## Cavia porcellus Mxra7 (Uncharacterized protein) [A0A286XZ90]

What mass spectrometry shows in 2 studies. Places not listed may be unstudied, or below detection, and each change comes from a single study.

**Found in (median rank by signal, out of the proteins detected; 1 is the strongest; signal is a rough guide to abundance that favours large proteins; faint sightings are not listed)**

- retina | no. 2200 of 6600 (1 study)
- sclera | no. 3200 of 6100 (1 study)

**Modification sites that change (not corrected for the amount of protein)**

- S93 phosphorylation (XP_003464918.1): aortic constriction plus isoproterenol heart failure vs sham control, in left ventricle free wall of guinea pig hearts: 1.4× higher (n=4)